== Small molecules in the head of a very small rainbow trout (Oncorhynchus mykiss) ==

The head of a very small rainbow trout was extracted as a food sample and analysed by liquid chromatography with tandem mass spectrometry. Compounds were named by matching fragment spectra to reference libraries, which names only a small part of what the tissue contains.

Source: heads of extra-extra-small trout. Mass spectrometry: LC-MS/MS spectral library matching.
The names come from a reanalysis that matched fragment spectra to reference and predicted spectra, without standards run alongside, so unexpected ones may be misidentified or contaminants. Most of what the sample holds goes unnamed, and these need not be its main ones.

- Glutamic acid
- Guanine
- Histidine
- N6-Succinyladenosine
- Phenylalanine
- Tryptophan
- Tyrosine

Free amino acids and purine-related compounds such as guanine and N6-succinyladenosine make up most of the named set. Guanine is expected in fish, where it forms the reflective crystals of skin and eye. The head mixes brain, eye, bone, skin and muscle, so these compounds cannot be assigned to a single tissue.